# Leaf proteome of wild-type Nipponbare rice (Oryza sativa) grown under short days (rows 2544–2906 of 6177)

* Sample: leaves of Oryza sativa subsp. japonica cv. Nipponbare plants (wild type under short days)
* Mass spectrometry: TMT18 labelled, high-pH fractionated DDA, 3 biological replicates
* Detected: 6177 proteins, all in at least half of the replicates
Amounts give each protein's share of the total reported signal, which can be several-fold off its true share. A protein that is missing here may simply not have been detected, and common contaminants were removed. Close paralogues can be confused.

rank	symbol	protein	amount (ppm)
2544	LOC_Os03g16210	Os03g0268900 protein	47
2545	Os05g0200100	Thioredoxin-like 2, chloroplastic	47
2546	Os01g0971700	Os01g0971700 protein	47
2547	Os01g0970700	Os01g0970700 protein	47
2548	Os01g0795000	Os01g0795000 protein	47
2549	LOC_Os11g17610	ATP-dependent (S)-NAD(P)H-hydrate dehydratase	47
2550	Os06g0134050	2'-phosphotransferase	47
2551	FTSH7	ATP-dependent zinc metalloprotease FTSH 7, chloroplastic	47
2552	Os08g0172200	Os08g0172200 protein	47
2553	Os07g0414000	Os07g0414000 protein	47
2554	Os04g0556600	Glycosyltransferase	47
2555	Os12g0534000	Os12g0534000 protein	47
2556	PP2A2	Serine/threonine-protein phosphatase PP2A-2 catalytic subunit	47
2557	Os07g0467200	Os07g0467200 protein	47
2558	Os03g0308500	DEAD-box ATP-dependent RNA helicase 24	47
2559	Os01g0559600	Os01g0559600 protein	47
2560	Os01g0812900	Os01g0812900 protein	47
2561	Os05g0414700	Os05g0414700 protein	46
2562	LOC_Os03g59360	Os03g0808300 protein	46
2563	ycf4	Photosystem I assembly protein Ycf4	46
2564	LOC_Os03g61630	Os03g0831800 protein	46
2565	Os02g0198300	Os02g0198300 protein	46
2566	LOC_Os12g40880	Os12g0601200 protein	46
2567	Os07g0133700	peptidylprolyl isomerase	46
2568	Os06g0140100	Leucine carboxyl methyltransferase 1 homolog	46
2569	LOC_Os03g21490	ATP-dependent transporter ycf16, putative, expressed	46
2570	XDH	Xanthine dehydrogenase	46
2571	Os02g0601100	Os02g0601100 protein	46
2572	Os02g0806600	Os02g0806600 protein	46
2573	Os03g0859700	Os03g0859700 protein	46
2574	Os04g0224900	Os04g0224900 protein	46
2575	Os02g0474700	Os02g0474700 protein	46
2576	Os09g0509300	Os09g0509300 protein	46
2577	Os06g0160600	Os06g0160600 protein	46
2578	LOC_Os03g05812	Expressed protein	46
2579	Os02g0122300	Eukaryotic translation initiation factor 3 subunit J	46
2580	LOC_Os12g41190	Os12g0604800 protein	46
2581	Os05g0457700	Os05g0457700 protein	46
2582	Os01g0106200	Protein RER1	46
2583	Os01g0691700	Serine/threonine-protein phosphatase	46
2584	BGLU12	Beta-glucosidase 12	46
2585	Os06g0192100	Os06g0192100 protein	46
2586	Os01g0706500	Os01g0706500 protein	46
2587	Os01g0186700	Os01g0186700 protein	46
2588	Os02g0180500	Chorismate mutase	46
2589	Os04g0442200	Os04g0442200 protein	46
2590	Os04g0614650	Os04g0614650 protein	46
2591	Os02g0190600	Os02g0190600 protein	46
2592	Os04g0611200	Os04g0611200 protein	46
2593	Os01g0338000	Os01g0338000 protein	46
2594	LOC_Os03g08999	Os03g0189400 protein	46
2595	Os05g0163100	PHD finger protein ALFIN-LIKE 1	46
2596	Os03g0708100	Phytanoyl-CoA dioxygenase 1	46
2597	LOC_Os12g07220	Expressed protein	46
2598	Os07g0100300	Os07g0100300 protein	46
2599	LOC_Os03g10090	Mannitol transporter, putative, expressed	46
2600	Os04g0517300	Os04g0517300 protein	46
2601	Os09g0487600	Os09g0487600 protein	46
2602	Os02g0485000	Os02g0485000 protein	45
2603	Os10g0575200	Os10g0575200 protein	45
2604	RGP1	Ras-related protein RGP1	45
2605	Os09g0455900	Os09g0455900 protein	45
2606	Os04g0603000	glucose-6-phosphate 1-epimerase	45
2607	CSN6	COP9 signalosome complex subunit 6	45
2608	LOC_Os03g59220	Cytochrome b-c1 complex subunit 7	45
2609	Os04g0661900	Os04g0661900 protein	45
2610	Os01g0232400	Os01g0232400 protein	45
2611	Os01g0833700	Coatomer subunit delta-3	45
2612	Os06g0110100	protein-tyrosine-phosphatase	45
2613	Os01g0615200	Os01g0615200 protein	45
2614	Os09g0249900	Ferredoxin-thioredoxin reductase catalytic chain, chloroplastic	45
2615	LOC_Os03g16230	Os03g0269100 protein	45
2616	Os07g0419200	Os07g0419200 protein	45
2617	Os01g0175000	Os01g0175000 protein	45
2618	GRXS10	Monothiol glutaredoxin-S10	45
2619	Os02g0565000	Os02g0565000 protein	45
2620	TGA2.2	Transcription factor TGA2.2	45
2621	LOC_Os03g58530	ES43, putative, expressed	45
2622	PDF1A	Peptide deformylase 1A, chloroplastic	45
2623	Os01g0134900	Os01g0134900 protein	45
2624	Os06g0649500	Os06g0649500 protein	45
2625	Os01g0571100	Os01g0571100 protein	45
2626	LOC_Os12g07780	Eukaryotic aspartyl protease family protein, expressed	45
2627	Os04g0659500	Probable protein phosphatase 2C 45	45
2628	Os03g0118800	Hydroxymethylglutaryl-CoA synthase	45
2629	LOC_Os03g50010	Chloroplast outer membrane translocon subunit, putative, expressed	45
2630	Os01g0777000	Conserved oligomeric Golgi complex subunit 1	45
2631	IDI2	Methylthioribose-1-phosphate isomerase	45
2632	LOC_Os10g35560	Expressed protein	45
2633	ndhB1	NAD(P)H-quinone oxidoreductase subunit 2 A, chloroplastic	45
2634	Os11g0256050	Os11g0256050 protein	45
2635	LOC_Os03g12150	Receptor-like serine/threonine-protein kinase	45
2636	Os09g0521500	Os09g0521500 protein	45
2637	BGLU30	Beta-glucosidase 30	45
2638	Os02g0562700	Gamma hydroxybutyrate dehydrogenase-like protein	45
2639	Os12g0556600	CTP synthase	44
2640	Os04g0640500	Os04g0640500 protein	44
2641	Os04g0412500	Carbonic anhydrase	44
2642	PIP2-1	Probable aquaporin PIP2-1	44
2643	Os12g0608600	Sulfurtransferase	44
2644	PORA	Protochlorophyllide reductase A, chloroplastic	44
2645	Os01g0600200	Serine/threonine-protein phosphatase 2A 55 kDa regulatory subunit B	44
2646	Os07g0162400	Os07g0162400 protein	44
2647	Os06g0106100	Os06g0106100 protein	44
2648	LOC_Os03g27480	Carboxypeptidase	44
2649	Os02g0101700	Os02g0101700 protein	44
2650	STT3A	Dolichyl-diphosphooligosaccharide--protein glycosyltransferase subunit STT3A	44
2651	Os01g0647100	ADP,ATP carrier protein	44
2652	LOC_Os03g62490	Prohibitin	44
2653	LOC_Os03g10880	Os03g0206700 protein	44
2654	pinA	Bowman-Birk type proteinase inhibitor A	44
2655	ASMT2	Acetylserotonin O-methyltransferase 2	44
2656	Os05g0117600	E3 UFM1-protein ligase 1 homolog	44
2657	Os07g0205000	Os07g0205000 protein	44
2658	OSJNBa0091F23.19	Serine/threonine protein phosphatase 2A regulatory subunit	44
2659	Os01g0127600	Os01g0127600 protein	44
2660	Os04g0465500	Os04g0465500 protein	44
2661	Os01g0172800	Os01g0172800 protein	44
2662	NAP1;1	Nucleosome assembly protein 1;1	44
2663	NCL1	Sodium/calcium exchanger NCL1	44
2664	Os05g0501700	Os05g0501700 protein	44
2665	TRS130	Trafficking protein particle complex II-specific subunit 130 homolog	44
2666	Os01g0813900	Os01g0813900 protein	44
2667	Os04g0437600	Os04g0437600 protein	44
2668	Os01g0814800	Cysteine synthase	43
2669	TOR	Serine/threonine-protein kinase TOR	43
2670	Os01g0965400	UMP kinase	43
2671	Os03g0710900	Protein CASP	43
2672	Os07g0564700	Os07g0564700 protein	43
2673	Os02g0437800	Os02g0437800 protein	43
2674	LOC_Os03g57760	25.3 kDa vesicle transport protein, putative, expressed	43
2675	Os02g0637700	Os02g0637700 protein	43
2676	LOC_Os03g13380	Transmembrane 9 superfamily member	43
2677	Os04g0663300	Os04g0663300 protein	43
2678	Os08g0524400	Os08g0524400 protein	43
2679	P0618H09.21	Pectinesterase	43
2680	Os06g0168500	Os06g0168500 protein	43
2681	HRD3	ERAD-associated E3 ubiquitin-protein ligase component HRD3	43
2682	PTAC12	Protein PLASTID TRANSCRIPTIONALLY ACTIVE 12, chloroplastic	43
2683	Os09g0411700	Peptidyl-prolyl cis-trans isomerase	43
2684	LFR	Armadillo repeat-containing protein LFR	43
2685	LOC_Os10g01100	non-specific serine/threonine protein kinase	43
2686	LOC_Os03g52490	Expressed protein	43
2687	PDIL1-5	Protein disulfide isomerase-like 1-5	43
2688	LOC_Os10g37340	Cys/Met metabolism PLP-dependent enzyme family protein, expressed	43
2689	Os07g0664500	Os07g0664500 protein	43
2690	Os08g0500900	phosphoribosylglycinamide formyltransferase 1	43
2691	Os07g0418000	Os07g0418000 protein	43
2692	Os07g0476200	Os07g0476200 protein	43
2693	Os03g0252100	Os03g0252100 protein	43
2694	LOC_Os12g33080	2-oxoglutarate/malate translocator, chloroplast, putative, expressed	43
2695	LOC_Os03g47790	Serine/threonine protein phosphatase 2A regulatory subunit	42
2696	Os04g0306400	ribose-5-phosphate isomerase	42
2697	Os02g0662100	Os02g0662100 protein	42
2698	Os05g0151300	REF/SRPP-like protein Os05g0151300/LOC_Os05g05940	42
2699	Os09g0110400	Os09g0110400 protein	42
2700	TRS120	Trafficking protein particle complex II-specific subunit 120 homolog	42
2701	Os01g0945300	Os01g0945300 protein	42
2702	Os11g0433500	Protein transport protein SEC23	42
2703	Os10g0492800	Os10g0492800 protein	42
2704	Os12g0569700	Os12g0569700 protein	42
2705	Os06g0687800	Os06g0687800 protein	42
2706	Os01g0889000	Signal recognition particle subunit SRP72	42
2707	Os09g0266000	Os09g0266000 protein	42
2708	LOC_Os03g03600	Fasciclin-like arabinogalactan protein 8, putative, expressed	42
2709	Os05g0156700	Os05g0156700 protein	42
2710	Os02g0179100	5'-deoxynucleotidase	42
2711	Os03g0298800	U2 small nuclear ribonucleoprotein B''	42
2712	Os01g0974000	ABC-type transport system-like	42
2713	Os07g0646100	Probable protein phosphatase 2C 65	42
2714	LOC_Os03g60370	Histidine acid phosphatase family protein, putative, expressed	42
2715	Os01g0524700	Os01g0524700 protein	42
2716	Os08g0223833	Os08g0223833 protein	42
2717	LOC_Os03g07420	Os03g0170300 protein	42
2718	Os09g0531100	Os09g0531100 protein	42
2719	Os02g0567100	Thioredoxin-like 4, chloroplastic	42
2720	Os01g0752700	Os01g0752700 protein	42
2721	Os04g0539800	Os04g0539800 protein	42
2722	Os11g0539800	Os11g0539800 protein	42
2723	LOC_Os03g03350	Os03g0124900 protein	42
2724	LOC_Os11g43950	Expressed protein	42
2725	Os08g0119000	Os08g0119000 protein	42
2726	Os02g0815200	Os02g0815200 protein	42
2727	CYL1	Cyclase-like protein 1	41
2728	LOC_Os03g12250	Leucine Rich Repeat family protein, expressed	41
2729	Os07g0623300	Os07g0623300 protein	41
2730	Os06g0687700	Os06g0687700 protein	41
2731	Os01g0688200	Os01g0688200 protein	41
2732	LOC_Os03g01730	Expressed protein	41
2733	Os04g0106400	Os04g0106400 protein	41
2734	coxVb	Cytochrome c oxidase subunit Vb	41
2735	Os09g0438700	Chaperonin	41
2736	Os04g0223000	Os04g0223000 protein	41
2737	Os05g0400800	Os05g0400800 protein	41
2738	Os02g0554300	Os02g0554300 protein	41
2739	POLD1	DNA polymerase delta catalytic subunit	41
2740	Os03g0235000	Os03g0235000 protein	41
2741	Os12g0263000	glutathione synthase	41
2742	LOC_Os10g39010	Os10g0534500 protein	41
2743	AT7	Acyl transferase 7	41
2744	Os01g0934000	Os01g0934000 protein	41
2745	Os01g0851000	Os01g0851000 protein	41
2746	Os07g0631900	Os07g0631900 protein	41
2747	Os09g0530300	Os09g0530300 protein	41
2748	Os06g0325500	Os06g0325500 protein	41
2749	Os02g0640800	Os02g0640800 protein	41
2750	Aldh2a	Mitochondrial aldehyde dehydrogenase ALDH2a	41
2751	VATP-P1	V-type proton ATPase 16 kDa proteolipid subunit	41
2752	SAPK3	Serine/threonine-protein kinase SAPK3	41
2753	LOC_Os10g04730	Os10g0136500 protein	41
2754	Os01g0284700	Peptidyl-prolyl cis-trans isomerase	41
2755	Os05g0353400	Importin-beta1	41
2756	Os02g0668400	Os02g0668400 protein	41
2757	Os01g0382000	Os01g0382000 protein	41
2758	LOC_Os03g08810	Expressed protein	41
2759	LOC_Os03g05710	GCN5-related N-acetyltransferase, putative, expressed	41
2760	LOC_Os11g29230	Os11g0482400 protein	41
2761	Os06g0264300	Ubiquitin receptor RAD23	41
2762	CYP72A18	Cytochrome P450	41
2763	Os01g0532200	Os01g0532200 protein	41
2764	LOC_Os10g07270	Ubiquitin carboxyl-terminal hydrolase	41
2765	FLO7	2-oxoadipate dioxygenase/decarboxylase, chloroplastic/amyloplastic	41
2766	Os09g0558000	Probable protein phosphatase 2C 70	41
2767	Os03g0625700	Os03g0625700 protein	41
2768	LOC_Os11g16320	Expressed protein	41
2769	LOC_Os10g27230	Endonuclease/exonuclease/phosphatase family protein, putative, expressed	41
2770	Os06g0115400	Superoxide dismutase [Fe] 1, chloroplastic	41
2771	Os10g0390500	Os10g0390500 protein	41
2772	Os04g0381000	Os04g0381000 protein	41
2773	HXK3	Hexokinase-3	41
2774	VDAC3	Mitochondrial outer membrane protein porin 3	40
2775	LOC_Os11g39650	Os11g0610700 protein	40
2776	Os01g0805800	Os01g0805800 protein	40
2777	Os05g0373400	Os05g0373400 protein	40
2778	LOC_Os11g40510	Os11g0620100 protein	40
2779	LOC_Os03g04400	DnaJ domain containing protein, expressed	40
2780	Os01g0749400	Trehalose 6-phosphate phosphatase	40
2781	Os08g0557500	Os08g0557500 protein	40
2782	Os04g0599900	Os04g0599900 protein	40
2783	Os07g0584500	Os07g0584500 protein	40
2784	Os06g0711100	Os06g0711100 protein	40
2785	Os02g0622400	Os02g0622400 protein	40
2786	Os06g0354500	Acyl-coenzyme A oxidase	40
2787	LOC_Os03g47740	Associated with HOX family protein, expressed	40
2788	LOC_Os11g39990	Patatin	40
2789	LOC_Os11g13750	Expressed protein	40
2790	ABCG43	ABC transporter G family member 43	40
2791	LOC_Os03g04260	glutathione transferase	40
2792	AGO2	Protein argonaute 2	40
2793	Os03g0752500	Os03g0752500 protein	40
2794	NTRB	Thioredoxin reductase NTRB	40
2795	Os02g0581100	Os02g0581100 protein	40
2796	SLY1	SEC1 family transport protein SLY1	40
2797	Os08g0475400	Os08g0475400 protein	40
2798	Os05g0553700	Os05g0553700 protein	40
2799	Os05g0171200	Os05g0171200 protein	40
2800	HDH	Histidinol dehydrogenase, chloroplastic	40
2801	LOC_Os12g31830	Hydrolase, carbon-nitrogen family protein, expressed	40
2802	Os05g0150000	Pyridoxal phosphate homeostasis protein	40
2803	EXPB2	Expansin-B2	40
2804	RIBF	FAD synthetase, chloroplastic	40
2805	Os07g0509700	Os07g0509700 protein	40
2806	Os01g0761300	Os01g0761300 protein	40
2807	Os04g0458300	Aldose 1-epimerase	40
2808	Os04g0554800	Os04g0554800 protein	40
2809	Os04g0620066	Os04g0620066 protein	40
2810	Os01g0283100	Os01g0283100 protein	40
2811	LOC_Os03g57420	ML domain protein, putative, expressed	40
2812	Os06g0639500	Os06g0639500 protein	40
2813	LOC_Os10g38080	Os10g0524600 protein	40
2814	Os01g0877300	Os01g0877300 protein	40
2815	OsCyp3	Peptidyl-prolyl cis-trans isomerase	40
2816	LOC_Os03g20630	14 kDa zinc-binding protein, putative, expressed	40
2817	Os02g0822200	Ubiquitin carboxyl-terminal hydrolase	40
2818	Os01g0263600	Os01g0263600 protein	39
2819	CRYD	Cryptochrome DASH, chloroplastic/mitochondrial	39
2820	LOC_Os12g40490	LIM domain-containing protein, putative, expressed	39
2821	Os03g0786800	Os03g0786800 protein	39
2822	Os01g0256900	Probable U6 snRNA-associated Sm-like protein LSm4	39
2823	Os04g0620700	Nucleolin 2	39
2824	Os01g0280400	Os01g0280400 protein	39
2825	PAC1A	Proteasome subunit alpha type-4-1	39
2826	LOC_Os11g41710	Cytochrome P450 family protein, expressed	39
2827	Os06g0231300	Os06g0231300 protein	39
2828	Os04g0683100	Pre-mRNA cleavage factor Im 25 kDa subunit	39
2829	LOC_Os10g33630	Adaptin ear-binding coat-associated protein 2, putative, expressed	39
2830	RPN10	26S proteasome non-ATPase regulatory subunit 4 homolog	39
2831	Os06g0494100	Receptor-like serine/threonine-protein kinase	39
2832	CDKA-1	Cyclin-dependent kinase A-1	39
2833	Os12g0458100	Spermidine hydroxycinnamoyltransferase 2	39
2834	Os02g0117600	peptidylprolyl isomerase	39
2835	Os01g0300600	Os01g0300600 protein	39
2836	CYP75B3	Flavonoid 3'-monooxygenase CYP75B3	39
2837	Os05g0490200	Os05g0490200 protein	39
2838	Os03g0856100	Os03g0856100 protein	39
2839	Os01g0160100	pyruvate decarboxylase	39
2840	Os01g0872700	5'-3' exoribonuclease	39
2841	Os02g0504500	Os02g0504500 protein	39
2842	Os04g0608400	Os04g0608400 protein	39
2843	Os06g0559500	Os06g0559500 protein	39
2844	Os02g0478900	Os02g0478900 protein	39
2845	P0684C02.6-2	Os01g0793500 protein	39
2846	CYP93G2	Cytochrome P450 93G2	39
2847	rps18	Small ribosomal subunit protein bS18c	39
2848	Os05g0517200	Trehalose 6-phosphate phosphatase	39
2849	Os12g0507500	Os12g0507500 protein	39
2850	Os09g0284200	Serine/threonine-protein phosphatase	39
2851	Os12g0134200	Os12g0134200 protein	39
2852	Os04g0662800	Os04g0662800 protein	39
2853	Os08g0411200	Os08g0411200 protein	39
2854	COX2	Cytochrome c oxidase subunit 2	39
2855	Os02g0591900	Os02g0591900 protein	38
2856	Os02g0761700	Os02g0761700 protein	38
2857	Os11g0586300	Os11g0586300 protein	38
2858	CPR2	NADPH--cytochrome P450 reductase 2	38
2859	Os05g0361200	Ferrochelatase-2, chloroplastic	38
2860	rpl22	Large ribosomal subunit protein uL22c	38
2861	Os07g0661300	Ubiquitin carboxyl-terminal hydrolase	38
2862	LOC_Os03g05740	Os03g0151900 protein	38
2863	Os04g0532400	Os04g0532400 protein	38
2864	RSOsPR10	Os12g0555000 protein	38
2865	Os02g0114033	Os02g0114033 protein	38
2866	Os08g0467600	Os08g0467600 protein	38
2867	Os04g0477900	Os04g0477900 protein	38
2868	Os04g0608800	Os04g0608800 protein	38
2869	LOC_Os10g34370	Expressed protein	38
2870	Os08g0137400	Os08g0137400 protein	38
2871	Os05g0406000	Os05g0406000 protein	38
2872	Os10g0549500	Branched-chain-amino-acid aminotransferase	38
2873	LOC_Os03g15480	DnaJ domain containing protein, expressed	38
2874	PHT1-4	Probable inorganic phosphate transporter 1-4	38
2875	Os07g0111600	Purple acid phosphatase	38
2876	Os05g0419000	Os05g0419000 protein	38
2877	Os02g0752000	Os02g0752000 protein	38
2878	Os02g0224200	Serine/threonine protein phosphatase 2A 55 kDa regulatory subunit B beta isoform	38
2879	Os01g0227200	Os01g0227200 protein	38
2880	Os05g0102900	Os05g0102900 protein	38
2881	Os07g0664400	Os07g0664400 protein	38
2882	Os03g0786900	Os03g0786900 protein	38
2883	Os07g0637300	Protein-serine/threonine kinase	38
2884	Os01g0322800	WD40 repeat-containing protein SMU1	38
2885	petD	Cytochrome b6-f complex subunit 4	38
2886	LOC_Os10g37110	Os10g0515200 protein	38
2887	FBN5	Fibrillin protein 5 homolog	38
2888	Os01g0828100	Os01g0828100 protein	38
2889	Os07g0245200	Os07g0245200 protein	38
2890	Os04g0551200	Malate dehydrogenase	38
2891	Os06g0254600	Os06g0254600 protein	38
2892	Os10g0492101	Os10g0492101 protein	38
2893	Os01g0799900	Os01g0799900 protein	38
2894	Os11g0116550	Os11g0116550 protein	38
2895	Os02g0135900	Os02g0135900 protein	38
2896	Os02g0821800	Os02g0821800 protein	37
2897	Os02g0246300	Os02g0246300 protein	37
2898	LOC_Os03g47800	Os03g0681900 protein	37
2899	Os09g0327300	Os09g0327300 protein	37
2900	Os07g0558800	Os07g0558800 protein	37
2901	Os09g0115500	Os09g0115500 protein	37
2902	Os09g0497400	ER membrane protein complex subunit 3	37
2903	LOC_Os03g20170	ABC transporter family protein, expressed	37
2904	Os04g0617800	Imidazoleglycerol-phosphate dehydratase	37
2905	Os01g0190000	Os01g0190000 protein	37
2906	SERK2	LRR receptor kinase SERK2	37